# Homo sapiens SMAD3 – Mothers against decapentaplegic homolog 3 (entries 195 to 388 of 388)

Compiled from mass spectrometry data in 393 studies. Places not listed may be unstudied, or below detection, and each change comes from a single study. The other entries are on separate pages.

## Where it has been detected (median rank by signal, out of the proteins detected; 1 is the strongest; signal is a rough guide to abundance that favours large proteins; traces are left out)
• peripheral blood AML blasts; #3500 of 5500 (1 study)
• Flp-In T-REx 293 cells; #4300 of 8300 (1 study)
• Caco-2 cells; #3800 of 6300 (2 studies, 2500 to 5100)
• Calu-3 cells (Homo sapiens with Severe acute respiratory syndrome coronavirus 2); #4100 of 7400 (4 studies, 1800 to 4900)
• blood outgrowth endothelial cells; #4400 of 8300 (1 study)
• HMy2.C1R cells; #4200 of 7700 (1 study)
• Ewing sarcoma cells; #4100 of 7300 (1 study)
• lung endothelial cells; #4500 of 8500 (1 study)
• Flp-In 293 cells; #4300 of 7700 (1 study)
• Hep3B2.1-7 cells; #4000 of 6600 (1 study)
• pancreatic duct-like organoids; #3500 of 5200 (2 studies, 2900 to 4100)
• PNT1A cells; #3600 of 5300 (1 study)
• osteosarcoma cells; #4200 of 7100 (1 study)
• HFF-1 cells (Homo sapiens with Human betaherpesvirus 5); #3500 of 5100 (1 study)
• MCF10A cells; #4200 of 7300 (3 studies, 3900 to 4900)
• MIA PaCa-2 cells; #3900 of 6100 (5 studies, 2000 to 5500)
• retinal pigment epithelium; #4200 of 7100 (1 study)
• valve interstitial cells; #4300 of 7600 (1 study)
• pancreatic tumor; #4500 of 8200 (2 studies, 4400 to 4600)
• colorectal cancer organoids; #4000 of 6300 (2 studies)
• liver endothelial cells; #4600 of 8400 (1 study)
• HepG2 cells; #4500 of 8000 (4 studies, 3900 to 5700)
• A549 cells (Homo sapiens with Simian adenovirus Y25 with Severe acute respiratory syndrome coronavirus 2); #4100 of 6400 (1 study)
• ARPE-19 cells; #4600 of 8300 (1 study)
• SD-1 cells; #3800 of 5700 (1 study)
• HCT116 cells; #4300 of 7200 (9 studies, middle half 3900 to 5000)
• giant cell tumor of bone cells; #4300 of 7000 (1 study)
• Calu-3 cells; #4400 of 7400 (2 studies, 4000 to 4900)
• exocrine pancreas parenchyma; #3900 of 5900 (1 study)
• A-498 cells; #4400 of 7400 (1 study)
• NCI-H2030 cells; #4100 of 6200 (1 study)
• peripheral blood mononuclear cells; #4100 of 6300 (2 studies, 4100 to 4200)
• hepatic stellate cells; #4200 of 6400 (1 study)
• liver sinusoidal endothelial cells; #4300 of 6800 (1 study)
• iPSC-derived neuronal cells; #4600 of 7600 (1 study)
• induced pluripotent stem cells; #4700 of 7800 (3 studies, 4100 to 5400)
• mesangial cells; #4400 of 6800 (1 study)
• endothelial colony forming cells; #4900 of 8300 (1 study)
• Jurkat cells; #4300 of 6600 (2 studies, 2400 to 6200)
• HAP1 cells; #4500 of 7100 (7 studies, 2400 to 4800)
• ovarian tumor; #4700 of 7700 (2 studies, 4100 to 5400)
• H441 cells; #4700 of 7600 (1 study)
• Huh7 cells; #4900 of 8200 (3 studies, 3900 to 6600)
• liver metastasis; #4600 of 7000 (1 study)
• neural progenitor cells; #4800 of 7500 (2 studies, 4700 to 4800)
• cancer cell lines; #4500 of 6600 (1 study)
• cardiac endothelial cells; #5100 of 8400 (1 study)
• SU.86.86 cells; #4900 of 7900 (1 study)
• fibroblasts (Homo sapiens with Murine respirovirus); #4700 of 7300 (1 study)
• WM239A cells; #4700 of 7100 (1 study)
• SK-MEL-147 cells; #5000 of 8000 (1 study)
• NCI-H1975 cells; #5000 of 7900 (1 study)
• renal proximal tubular epithelial cells (Homo sapiens with BK polyomavirus); #4900 of 7500 (1 study)
• RKO cells; #4900 of 7400 (1 study)
• 1321N1 cells; #5900 of 11000 (1 study)
• KBM-7 cells; #4900 of 7500 (1 study)
• SK-MEL-28 cells; #5900 of 11000 (1 study)
• colon organoids; #4900 of 7400 (1 study)
• iPSC-derived cardiac cells; #4800 of 6800 (1 study)
• renal proximal tubular epithelial cells; #5000 of 7500 (1 study)
• LS180 cells; #6100 of 11000 (1 study)
• embryonic stem cells; #5700 of 8900 (1 study)
• BT-20 cells; #5500 of 8100 (1 study)
• colorectal tumor; #7000 of 10000 (1 study)
• MDA-MB-468 cells; #7400 of 11000 (1 study)

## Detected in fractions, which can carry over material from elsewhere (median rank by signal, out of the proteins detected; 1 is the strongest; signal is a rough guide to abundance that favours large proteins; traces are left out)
• IMR-90 cells, insoluble fraction; #1100 of 7300 (1 study)
• engineered vascular tissue, ECM-enriched extract (guanidine); #2200 of 7800 (1 study)
• engineered vascular tissue, soluble extract; #2300 of 8100 (1 study)

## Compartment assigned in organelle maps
• nucleus; Flp-In 293 cells, U2OS cells

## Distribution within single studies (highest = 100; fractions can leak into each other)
• pleura cancer cell lines 100, thyroid cancer cells 60, kidney cancer cell lines 55, pancreas cancer cell lines 36, down to prostate cancer cell lines 11
• MCF7 cells 100, HCC70 cells 81, HCC1569 cells 80, HCC1954 cells 76, down to LCC2 cells 33
• MDA-MB-157 cells 100, BT-20 cells 75, HCC1143 cells 72, SUM149PT cells 71, down to T47D cells 32
• MDA-MB-231 cells 100, BT-549 cells 49, MDA-MB-468 cells 43, HCC1937 cells 40, down to SUM185PE cells 32
• foreskin fibroblasts 100, embryoid bodies 59, induced pluripotent stem cells 31
• HT-29 cells 100, induced pluripotent stem cells 25, RKO cells 15
• embryoid bodies 100, foreskin fibroblasts 98, embryonic stem cells 41
• foreskin fibroblasts 100, embryoid bodies 66, embryonic stem cells 43
• KG-1 cells 100, KG-1a cells 95, ME-1 cells 88, HEL92.1.7 cells 88, down to SD-1 cells 30
• A375 cells 100, SK-MEL-1 cells 90, SH-4 cells 78, G-361 cells 64, down to SK-MEL-3 cells 40
• COG-LL-394h cells 100, TMD5 cells 95, MHH-CALL-4 cells 60, COG-LL-355h cells 56, down to NALM-6 cells 10
• fractions of trophectoderm stem cells: extracellular vesicles 100, nanovesicles 54, whole 33
• SNU-387 cells 100, HLE cells 91, HLF cells 77, PH5CH hepatocytes 49, down to HepG2 cells 12
• PANC-1 cells 100, AsPC-1 cells 85, Panc 10.05 cells 72, MIA PaCa-2 cells 60, down to HPAC cells 44
• SNU-387 cells 100, HLE cells 92, PH5CM-LTb1 cells 92, PH5CH-LTm cells 92, down to HepG2 cells 12
• K562 cells 100, MOLM-16 cells 78, NOMO-1 cells 32
• fractions of HEK293T cells: whole 100, microsomes 87, REEP5-positive ER membrane vesicles 38
• fractions of MDA-MB-231 cells: small extracellular vesicles 100, motile vesicles 78, blebbisomes 55, large extracellular vesicles 29

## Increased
• 24 h after induction vs uninduced, both DMSO vehicle [chromatin fraction of human BLaER1 cells]: 2.6-fold (n=3)
• development group (neonates and infants) vs children and adults [brain microvessels isolated from post-mortem human cortex]: 1.6-fold (n=10)
• doxycycline-induced EWSR1-FLI1 knockdown vs untreated [human CHLA-10 Ewing sarcoma cells with doxycycline-inducible EWSR1-FLI1 shRNA]: 1.8-fold (n=3)
• Torin vs DMSO [cultured human cells (FamC set)]: 1.4-fold (n=4)
• FBL knockdown vs scrambled control, 96 h [cultured human cells]: 1.4-fold (n=3)
• embryoid bodies vs iPSCs [embryoid bodies differentiated from human hi12 iPSCs vs human hi12 induced pluripotent stem cells]: 1.8-fold (n=3)
• embryoid body differentiation vs undifferentiated stem cells [embryoid bodies differentiated from human H9 embryonic stem cells vs human H9 embryonic stem cells]: 2.3-fold (n=3)
• embryoid body differentiation vs undifferentiated stem cells [embryoid bodies differentiated from human HS980 embryonic stem cells vs human HS980 embryonic stem cells]: 1.5-fold (n=3)
• ADAM12S overexpression vs ZsGreen control [human H1688 small cell lung cancer cells stably expressing ZsGreen]: 1.8-fold (n=3)
• BRG1 knockout after 8 months vs early time point [human HCT116 colorectal cancer cells]: 1.5-fold (n=2)
• ATP5F1B knockout vs wild type [human HEK293 cells]: 1.5-fold (n=3)
• SDHA knockout vs control [human HEK293 cells]: 1.5-fold (n=3)
• chronic heat stress 39 °C for 1 day vs 37 °C, wild type [human HEK293T cells]: 1.6-fold (n=3)
• 25 µM mitragynine (24 h) vs DMSO vehicle [human HT-29 colorectal adenocarcinoma cells]: 1.7-fold (n=5)
• 50 µM mitragynine (24 h) vs DMSO vehicle [human HT-29 colorectal adenocarcinoma cells]: 1.5-fold (n=5)
• day 1 vs day 0 of neuronal differentiation [H9 human embryonic stem cells differentiating into induced neurons by NGN2 induction]: 1.9-fold (n=2)
• day 2 vs day 0 of neuronal differentiation [H9 human embryonic stem cells differentiating into induced neurons by NGN2 induction]: 2.7-fold (n=2)
• day 4 vs day 0 of neuronal differentiation [H9 human embryonic stem cells differentiating into induced neurons by NGN2 induction]: 3-fold (n=2)
• day 6 vs day 0 of neuronal differentiation [H9 human embryonic stem cells differentiating into induced neurons by NGN2 induction]: 2.6-fold (n=2)
• day 8 vs day 0 of neuronal differentiation [H9 human embryonic stem cells differentiating into induced neurons by NGN2 induction]: 1.7-fold (n=2)
• day 3 of neuronal differentiation vs undifferentiated iPSCs [human KOLF2.1J iPSCs differentiated into neurons in culture]: quantified only in day 3 (n=5)
• day 11 of differentiation vs day 0 iPSCs [human Ff-I01 iPSCs differentiated into hepatocyte-like cells in 2D culture]: 2.3-fold (n=3)
• chronic BRAF-inhibitor resistant vs parental, both DMSO-treated [human K029A melanoma cells]: 2.3-fold (n=3)
• palbociclib (7 days) vs DMSO, in serum-containing medium [human MDA-MB-231 breast cancer cells]: 1.4-fold (n=2)
• radioresistant vs parental (radiosensitive) [human MDA-MB-231 triple-negative breast cancer cells]: 1.7-fold (n=3)
• ALKAL2 with lorlatinib vs ALKAL2 alone, 24 h [human NB1 neuroblastoma cells]: 1.9-fold (n=2)
• 12 h after enzymatic dissociation vs undissociated monolayer [human induced pluripotent stem cell-derived retinal pigment epithelium monolayers]: 1.4-fold (n=3)
• 48 h after enzymatic dissociation vs undissociated monolayer [human induced pluripotent stem cell-derived retinal pigment epithelium monolayers]: 1.6-fold (n=3)
• CTCF degradation by IAA (48 h) vs untreated [human SEM B-cell acute lymphoblastic leukemia cells carrying an auxin-inducible degron on CTCF]: 1.6-fold (n=3)
• differentiation for 10 days vs undifferentiated, wild type [human SH-SY5Y neuroblastoma cells]: 1.8-fold (n=3)
• 3D culture vs 2D culture [human SK-HEP-1 hepatocellular carcinoma cells]: 1.8-fold (n=4)
• hypoxia vs normoxia, both at pH 6.4 [human SW1222 colorectal cancer cells]: 2.1-fold (n=3)
• acidic pH 6.4 vs pH 7.4, both in hypoxia [human SW1222 colorectal cancer cells]: 1.7-fold (n=3)
• SW620 vs SW480 cells [human SW620 colorectal adenocarcinoma cells vs human SW480 colorectal adenocarcinoma cells]: 2.3-fold (n=3)
• reconditioning with whole blood vs decellularized [tissue-engineered human veins]: 1.4-fold (n=15)

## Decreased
• 22Rv1 prostate cancer cells vs benign RWPE-1 cells, both in MEM [human 22Rv1 prostate cancer cells vs human RWPE-1 benign prostate epithelial cells]: 2.8-fold (n=3)
• ITM2B knockdown vs control [migrasomes purified from human 786-O renal carcinoma cells]: 2-fold (n=3)
• dexamethasone (1 µM, 48 h) vs untreated [human A549 lung adenocarcinoma cells]: 3.3-fold (n=4)
• LPS (24 h) vs untreated [differentiated polarized monolayers of human ARPE-19 cells]: 1.4-fold (n=3)
• Torin plus ATR inhibitor vs Torin alone [cultured human cells (FamB set)]: 1.4-fold (n=4)
• 5 µM FRB56 vs untreated [patient-derived GNS166 glioma stem cells cultured as adherent neural stem cell cultures]: 1.6-fold (n=4)
• BI03058451 (1 µM, 24 h) vs DMSO [human HEK293 cells]: 1.4-fold (n=3)
• CC-885 (1 µM, 24 h) vs DMSO [human HEK293 cells]: 1.4-fold (n=3)
• acetaminophen vs DMSO vehicle [human HepG2 hepatoma cells]: 1.5-fold (n=3)
• HCMV infection (72 h) vs mock, in wild-type cells [human HFF-1 foreskin fibroblasts]: 2.2-fold (n=4)
• HCMV infection (48 h) vs mock, in ZAP knockout cells [human HFF-1 foreskin fibroblasts]: 2-fold (n=4)
• HCMV infection (72 h) vs mock, in ZAP knockout cells [human HFF-1 foreskin fibroblasts]: 1.8-fold (n=4)
• Inflachromene (5 days) vs untreated [proliferative early-passage human IMR90 lung fibroblasts]: 1.6-fold (n=3)
• day 12 vs day 0 of neuronal differentiation [H9 human embryonic stem cells differentiating into induced neurons by NGN2 induction]: 1.7-fold (n=2)
• day 7 of neuronal induction vs undifferentiated iPSCs [human iPSC-derived cells carrying doxycycline-inducible NGN2, cultured feeder-free]: 7.5-fold (n=3)
• day 14 of neuronal induction vs undifferentiated iPSCs [human iPSC-derived cells carrying doxycycline-inducible NGN2, cultured feeder-free]: 1.8-fold (n=3)
• imatinib-resistant ImR vs parental K562, both drug-free [human K562 chronic myeloid leukemia cells and their imatinib-resistant derivative ImR]: 1.5-fold (n=4)
• TGF-β for 48 h (samples labelled tgfb_1ug) vs untreated [primary human kidney proximal tubular epithelial cells (hTECs) expanded in culture]: 1.3-fold (n=3)
• TGF-β for 48 h (samples labelled tgfb_2ug) vs untreated [primary human kidney proximal tubular epithelial cells (hTECs) expanded in culture]: 1.4-fold (n=3)
• differentiation day 1 (24 h) vs proliferating myoblasts (day -1) [immortalized human KM155C25 skeletal muscle satellite cells]: 1.3-fold (n=3)
• LNCaP prostate cancer cells vs benign RWPE-1 cells, both in MEM [human LNCaP prostate cancer cells vs human RWPE-1 benign prostate epithelial cells]: quantified only in RWPE-1 MEM (n=3)
• 25% cell-free amniotic fluid vs none, both with TGFb [human LX2 hepatic stellate cells]: 1.6-fold (n=3)
• stimulation (anti-CD3/CD28, IL-12, IL-18, 18 h) vs IL-2 only [IL-2 expanded human MAIT cells isolated from blood and cultured]: 1.9-fold (n=4)
• STARD7 shRNA knockdown vs control shRNA [human MCF7 breast cancer cells]: 1.5-fold (n=3)
• tamoxifen-resistant (TAMR) vs parental, both serum-starved and unstimulated [human MCF7 breast cancer cells]: 1.6-fold (n=3)
• actinomycin D (18 h) vs untreated [human MDA-MB-231 breast cancer cells]: 3-fold (n=5)
• WEHI-092 (10 µM, 24 h) vs DMSO [human MDA-MB-231 breast cancer cells]: 1.7-fold (n=5)
• WEHI-092 (24 h) vs DMSO [human MDA-MB-231 breast cancer cells]: 1.7-fold (n=5)
• day 10 vs day 1 of differentiation, with IGF1 [primary human myotubes differentiated in culture from skeletal muscle myoblasts in serum-free medium]: 3.4-fold (n=4)
• IFN-γ (48 h) vs no IFN-γ, both with PTP4A1 siRNA [human NCI-H1944 lung adenocarcinoma cells]: 1.4-fold (n=3)
• KANSL2 overexpression vs empty-vector control [human NCI-H929 multiple myeloma cells]: 1.5-fold (n=4)
• 500 nM brequinar (7 days) vs DMSO [human PaTu-8902 pancreatic cancer cells]: 1.5-fold (n=3)
• 5 uM brequinar (7 days) vs DMSO [human PaTu-8902 pancreatic cancer cells]: 1.5-fold (n=3)
• long-term zinc treatment vs untreated [human PC-3 prostate cancer cells]: 3-fold (n=3)
• β-boswellic acid (50 µM, 48 h) vs untreated [human PC-3 prostate cancer cells]: 1.8-fold (n=3)
• miR-143 mimic vs scrambled control miRNA [primary human retinal endothelial cells]: 2-fold (n=4)
• palbociclib alone (enlarged) vs palbociclib plus Torin1 for 6 days [human RPE1 cells arrested in G1 with palbociclib]: 1.4-fold (n=3)
• KSFM vs MEM culture medium in RWPE-1 cells [human RWPE-1 benign prostate epithelial cells]: 1.7-fold (n=3)
• rosiglitazone vs DMSO (4 days) [in vitro differentiated human SGBS adipocytes]: 1.7-fold (n=4)
• 10 µM TBBPS vs DMSO (4 days) [in vitro differentiated human SGBS adipocytes]: 1.6-fold (n=4)
• rosiglitazone vs DMSO (8 days) [in vitro differentiated human SGBS adipocytes]: 2-fold (n=3)
• 10 µM TBBPS vs DMSO (8 days) [in vitro differentiated human SGBS adipocytes]: 1.8-fold (n=4)
• 10 µM TCBPS vs DMSO (8 days) [in vitro differentiated human SGBS adipocytes]: 1.8-fold (n=4)
• 500 nM decitabine vs untreated [human SKOV3-IP1 ovarian cancer cells]: 2-fold (n=3)
• chronic vs acute stimulation at day 6 [in vitro stimulated primary human T cells]: 2.4-fold (n=3)
• chronic vs acute stimulation at day 8 [in vitro stimulated primary human T cells]: 2-fold (n=3)
• oscillatory shear stress vs static [human umbilical vein endothelial cells (HUVEC) cultured under flow or static conditions]: 2.3-fold (n=4)

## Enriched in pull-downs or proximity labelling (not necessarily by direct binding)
• NCAP-GFP-His pull-down vs GFP-His alone, both untreated [anti-His pull-downs from human A549 lung carcinoma cells transfected with GFP-His-tagged constructs]: 4.5-fold (n=3)
• LNA phosphorothioate SSO pull-down vs beads alone [streptavidin bead pull-downs from lysates of differentiated human KM571 muscle cells]: quantified only in LNA SSO (n=3)
• PRICKLE2 miniTurboID vs miniTurboID alone [streptavidin pull-downs of biotinylated proteins from human HEK293 T-REx cells expressing miniTurboID-V5]: 3.1-fold (n=5)

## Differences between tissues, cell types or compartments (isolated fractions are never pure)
• membrane/organelle fraction vs cytosol, resting cells [Homo sapiens CD4+ T cells]: 1.9-fold lower (n=3)
• fibroblasts vs iPSCs [Homo sapiens]: 3.2-fold higher (n=3)
• foreskin fibroblasts vs H9 embryonic stem cells [Homo sapiens]: 2.2-fold higher (n=3)
• foreskin fibroblasts vs HS980 embryonic stem cells [Homo sapiens]: 2.3-fold higher (n=3)
• HepG2 cells vs PH5CH hepatocytes [Homo sapiens]: 4.2-fold lower (n=3)
• HLE cells vs PH5CH hepatocytes [Homo sapiens]: 1.8-fold higher (n=3)
• HT-29 cells vs iPSCs [Homo sapiens]: 4.1-fold higher (n=3)
• nucleus vs whole cell input [human neural stem cells]: 1.5-fold higher (n=4)
• nucleus vs cytosol [human neural stem cells]: 1.9-fold higher (n=4)
• extracellular vesicles vs whole cell lysate [Homo sapiens trophectoderm stem cells]: 3.2-fold higher (n=6)

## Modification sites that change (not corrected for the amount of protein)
• S416 phosphorylation (P84022): vvDD-IL2 vaccinia virus infection vs mock [human PANC-1 pancreatic carcinoma cells]: 1.4-fold lower (n=4)
• S416 phosphorylation (P84022): LB-100 (4 µM, 12 h) vs untreated [human SW-480 colorectal adenocarcinoma cells]: 2.3-fold higher (n=4)
• T132 phosphorylation (P84022): DYRK1A(WT)-SFB overexpression vs parental [human RPE-1 retinal pigment epithelial cells]: 1.4-fold higher (n=4)
• T132 phosphorylation (P84022): kinase-dead DYRK1A(K188R)-SFB vs wild-type DYRK1A-SFB overexpression [human RPE-1 retinal pigment epithelial cells]: 1.6-fold lower (n=4)
• T8 phosphorylation (P84022): hypoxia and glucose deprivation vs normoxia and glucose-replete [human 5637 bladder cancer cells]: 2.7-fold lower (n=3)
• T8 phosphorylation (P84022): 10% serum (10 min) vs untreated [human BT-474 cells]: 15-fold lower (n=4)
• T8 phosphorylation (P84022): 500 nM HSND80 (4 h) vs DMSO [human MDA-MB-231 breast cancer cells]: 2.5-fold lower (n=4)
• T8 phosphorylation (P84022): 10% serum (10 min) vs untreated [human ML-1 cells]: 1.5-fold lower (n=4)
• T8 phosphorylation (P84022): DYRK1A(WT)-SFB overexpression vs parental [human RPE-1 retinal pigment epithelial cells]: 1.6-fold lower (n=4)
• T8 phosphorylation (P84022): kinase-dead DYRK1A(K188R)-SFB vs wild-type DYRK1A-SFB overexpression [human RPE-1 retinal pigment epithelial cells]: 1.3-fold higher (n=4)
• T8 phosphorylation (P84022): additional 10% serum (10 min) vs untreated [human SU-DHL-4 cells]: 1.8-fold lower (n=4)
• T8 phosphorylation (P84022): hypoxia and glucose deprivation vs normoxia and glucose-replete [human T24 bladder cancer cells]: 4.7-fold lower (n=3)